TG 16:0_18:2_18:2;O

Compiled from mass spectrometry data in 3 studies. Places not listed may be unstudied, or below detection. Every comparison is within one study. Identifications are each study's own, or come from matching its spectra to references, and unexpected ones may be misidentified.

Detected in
* stool (Homo sapiens); 1 study
* liver (Mus musculus); 1 study
* liver tumor (Mus musculus); 1 study
* blood plasma (Rattus norvegicus); 1 study

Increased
* blood plasma of rats fed a low-fat control diet | after meal vs before meal, control low-fat diet | 1.7x (n=10)
* blood plasma of rats fed a high-fat diet | after meal vs before meal, high-fat diet | 4.1x (n=10)
* blood plasma of rats fed a high-fat diet vs blood plasma of rats fed a low-fat control diet | high-fat diet vs low-fat control diet, after meal | 2.5x (n=10)